## Coiled-coil domain-containing protein SCD2 (SCD2), Arabidopsis thaliana

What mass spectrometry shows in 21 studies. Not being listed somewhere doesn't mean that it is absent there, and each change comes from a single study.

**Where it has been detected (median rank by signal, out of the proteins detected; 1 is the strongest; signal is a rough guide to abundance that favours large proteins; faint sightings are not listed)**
embryo | #980 of 1900 (1 study)
cell suspension culture | #1600 of 4800 (1 study)
seed | #2300 of 7800 (1 study)
whole plant | #2400 of 8500 (2 studies, 1800 to 3100)
root | #2200 of 4800 (3 studies, 2200 to 3300)
seedling | #3100 of 5600 (8 studies, middle half 2800 to 3700)
cultured cells | #3200 of 5100 (2 studies, 1900 to 4400)
leaf | #3000 of 4300 (1 study)
shoot | #4100 of 6000 (3 studies, 1800 to 4200)

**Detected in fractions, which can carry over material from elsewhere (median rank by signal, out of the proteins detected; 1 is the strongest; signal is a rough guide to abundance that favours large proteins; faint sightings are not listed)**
cultured cells, clathrin-coated vesicles | #860 of 3400 (1 study)
seed, polysomes | #1300 of 5300 (1 study)

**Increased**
Arabidopsis thaliana plants; nitrogen starvation vs control with nitrogen, in atg5 knockout: 1.8× (n=4)

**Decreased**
Arabidopsis thaliana Col-0 plants; carbon starvation vs control with carbon: 2.1× (n=4)
Arabidopsis thaliana plants; carbon starvation vs control with carbon, in atg5 knockout: 2.6× (n=4)
Arabidopsis thaliana plants; carbon starvation vs control with carbon, in atg7 knockout: 2.3× (n=4)
Arabidopsis thaliana plants; carbon starvation vs control with carbon, in atg8 nine-gene mutant: 2.4× (n=4)

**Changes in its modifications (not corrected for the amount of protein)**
S128 phosphorylation (Q8RWD5): Arabidopsis thaliana suspension cell cultures; phosphate vs phosphate-starved: 2.6× higher (n=4)
S128 phosphorylation (Q8RWD5): Arabidopsis thaliana suspension cell cultures; phosphate vs phosphite: 8.3× higher (n=3)
S130 phosphorylation (Q8RWD5): Arabidopsis thaliana suspension cell cultures; phosphate vs phosphate-starved: 2.7× higher (n=4)
S130 phosphorylation (Q8RWD5): Arabidopsis thaliana suspension cell cultures; phosphate vs phosphite: 9.1× higher (n=3)
T126 phosphorylation (Q8RWD5): Arabidopsis thaliana suspension cell cultures; phosphate vs phosphate-starved: 2.8× higher (n=4)
T126 phosphorylation (Q8RWD5): Arabidopsis thaliana suspension cell cultures; phosphate vs phosphite: 9.2× higher (n=3)
T567 phosphorylation (Q8RWD5): Arabidopsis thaliana suspension cell cultures; phosphite vs phosphate-starved: 6.1× lower (n=3)